Title: Proteasome subunit alpha type-5-A (PAE1), Arabidopsis thaliana

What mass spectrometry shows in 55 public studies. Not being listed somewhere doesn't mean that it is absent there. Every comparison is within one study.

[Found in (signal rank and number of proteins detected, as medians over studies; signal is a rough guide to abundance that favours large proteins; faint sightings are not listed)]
- embryo	no. 170 of 1900 (1 study)
- cell suspension culture	no. 340 of 4800 (1 study)
- leaf epidermis	no. 320 of 3700 (1 study)
- leaf epidermis (Arabidopsis thaliana with Fusarium graminearum)	no. 360 of 3600 (1 study)
- cultured cells	no. 460 of 3500 (3 studies, 440 to 1100)
- rosette	no. 540 of 3800 (3 studies, 370 to 1200)
- seedling	no. 600 of 3800 (15 studies, middle half 450 to 940)
- leaf	no. 570 of 2800 (8 studies, middle half 410 to 910)
- seed	no. 490 of 1400 (3 studies, 250 to 520)
- root	no. 1000 of 5700 (6 studies, 480 to 1500)
- whole plant	no. 1000 of 4600 (5 studies, 340 to 1800)
- shoot	no. 1200 of 4400 (5 studies, 640 to 2100)
- seedling (Arabidopsis thaliana with Actinacidiphila cocklensis)	no. 920 of 2400 (1 study)
- seedling (Arabidopsis thaliana with Actinacidiphila bryophytorum)	no. 920 of 2400 (1 study)
- mature pollen	no. 1400 of 3700 (1 study)

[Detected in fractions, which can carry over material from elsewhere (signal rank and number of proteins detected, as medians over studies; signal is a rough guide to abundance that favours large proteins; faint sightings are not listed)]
- hypocotyl, cytosol	no. 270 of 2900 (1 study)
- leaf apoplast, apoplastic fluid	no. 330 of 1800 (1 study)
- leaf apoplast, apoplastic fluid (Arabidopsis thaliana with Albugo laibachii)	no. 370 of 2000 (1 study)
- leaf, membranes	no. 430 of 2600 (1 study)
- leaf, apoplastic fluid	no. 340 of 1300 (1 study)
- leaf, cell wall	no. 460 of 2300 (1 study)
- cell suspension culture, soluble fraction	no. 750 of 6000 (1 study)
- leaf apoplast, apoplastic fluid (Arabidopsis thaliana with Albugo candida)	no. 450 of 2000 (1 study)

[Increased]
- Arabidopsis thaliana plants | carbon starvation vs control with carbon, in atg5 knockout | 1.9-fold (n=4)

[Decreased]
- rosettes of Arabidopsis thaliana plants | rve4/6/8 mutant vs wild type, both at ZT0 | 1.6-fold (n=3)
- rosettes of Arabidopsis thaliana plants | rve4/6/8 mutant vs wild type, both at ZT12 | 1.7-fold (n=4)
- seeds of Arabidopsis thaliana Col-0 | 48 h vs 26 h after imbibition | 1.5-fold (n=3)

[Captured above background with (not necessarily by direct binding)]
- affinity purifications from Arabidopsis thaliana seedlings | PAG1 pull-down vs untagged Col-0 control, both without ATP | 95-fold (n=3)
- affinity purifications from Arabidopsis thaliana seedlings | RPT4a pull-down vs untagged Col-0 control, both without ATP | 5.5-fold (n=3)
- affinity purifications from Arabidopsis thaliana seedlings | PAG1 pull-down vs untagged Col-0 control, both with ATP | 5.1-fold (n=3)
- affinity purifications from Arabidopsis thaliana seedlings | RPT4a pull-down vs untagged Col-0 control, both with ATP | 5.8-fold (n=3)
- anti-HA immunoprecipitates from Arabidopsis thaliana seedlings | 3HA-FBW2 pull-down vs Col-0 control | quantified only in FBW2 bait (n=4)
- anti-HA immunoprecipitates from Arabidopsis thaliana seedlings | 3HA-FBW2 pull-down in ago1-27 mutant vs Col-0 control | quantified only in FBW2 in ago1-27 (n=4)